# rsmI Ribosomal RNA small subunit methyltransferase I in Bordetella pertussis

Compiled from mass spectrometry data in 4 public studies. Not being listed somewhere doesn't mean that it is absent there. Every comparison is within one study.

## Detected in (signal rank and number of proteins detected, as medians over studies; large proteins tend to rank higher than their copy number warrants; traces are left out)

cultured cells | #890 of 1500 (3 studies, 810 to 1500)

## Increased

hfq deletion vs wild type, both in iron-replete medium, in Bordetella pertussis Tohama I cultured in Steiner-Scholte medium: quantified only in hfq mutant iron-replete (n=4)
JN1 rplN 5'-UTR mutant vs wild type, in Bordetella pertussis Tohama I bacterial cells grown in Stainer-Scholte medium: 1.7× (n=3)